# Schizosaccharomyces pombe mug147, Meiotically up-regulated gene 147 protein

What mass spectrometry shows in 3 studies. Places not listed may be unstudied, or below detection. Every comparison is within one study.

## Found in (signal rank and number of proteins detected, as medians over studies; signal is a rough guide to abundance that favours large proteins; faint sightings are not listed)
- cultured cells [rank 1600 of 2300 (1 study)]

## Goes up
- fission yeast p41-nmt1:slp1 cells grown in EMM; thiamine (5 h, slp1 repression) vs 0 h: quantified only in 5 h thiamine (n=4)
- fission yeast p41-nmt1:slp1 cells grown in EMM; thiamine (6 h, slp1 repression) vs 0 h: quantified only in 6 h thiamine (n=4)
- Schizosaccharomyces pombe whole-cell lysates; phosphate-free medium for 4 h vs before starvation: 4×
- Schizosaccharomyces pombe whole-cell lysates; phosphate-free medium for 8 h vs before starvation: 7.8×
- Schizosaccharomyces pombe whole-cell lysates; phosphate-free medium for 12 h vs before starvation: 8.3×
- Schizosaccharomyces pombe whole-cell lysates; phosphate-free medium for 24 h vs before starvation: 7.4×